# Rhodotorula toruloides RHTO_00694 (Fasciclin domain family protein) [M7WX33]

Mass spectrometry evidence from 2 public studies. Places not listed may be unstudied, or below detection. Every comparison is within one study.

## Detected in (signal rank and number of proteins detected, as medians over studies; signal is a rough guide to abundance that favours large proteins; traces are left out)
- cultured cells | no. 1300 of 3000 (2 studies, 470 to 2200)

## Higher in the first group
- Rhodotorula toruloides cells grown on xylose in batch bioreactors; 120 h stationary phase vs 48 h exponential phase: 4.5x (n=3)
- Rhodotorula toruloides cells grown on xylose in batch bioreactors; 168 h late stationary phase vs 48 h exponential phase: 6.7x (n=3)